== Plasma metabolites four hours after polytrauma and hemorrhagic shock versus sham in pigs ==

Male Yorkshire pigs were subjected to blast traumatic brain injury, bilateral open femur fractures and severe hemorrhagic shock, then compared with sham-operated controls. Plasma collected four hours after the end of shock was profiled by negative-mode LC-MS.

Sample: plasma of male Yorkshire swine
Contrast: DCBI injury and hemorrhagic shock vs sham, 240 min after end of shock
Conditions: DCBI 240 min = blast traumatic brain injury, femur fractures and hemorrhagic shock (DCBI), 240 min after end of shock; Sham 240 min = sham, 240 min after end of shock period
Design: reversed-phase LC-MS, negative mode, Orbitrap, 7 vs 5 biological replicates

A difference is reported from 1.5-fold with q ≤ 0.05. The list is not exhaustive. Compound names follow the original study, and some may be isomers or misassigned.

Of 25 compounds tested, 6 were higher and none lower in “DCBI 240 min” than in “Sham 240 min”.

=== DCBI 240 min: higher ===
Allantoin	3.7-fold, 7/7 agree
Taurine	2.6-fold, 7/7 agree
6-Phosphogluconic acid	2.4-fold, 7/7 agree
Lactic acid	2-fold, 7/7 agree
Dehydroascorbic acid	1.9-fold, 7/7 agree
Itaconic acid	1.8-fold, 7/7 agree

Allantoin, the largest increase, is the end product of purine breakdown in pigs, which unlike humans retain uricase. Dehydroascorbate comes from oxidation of ascorbate, and itaconate is made by activated macrophages. Lactate is moderately raised.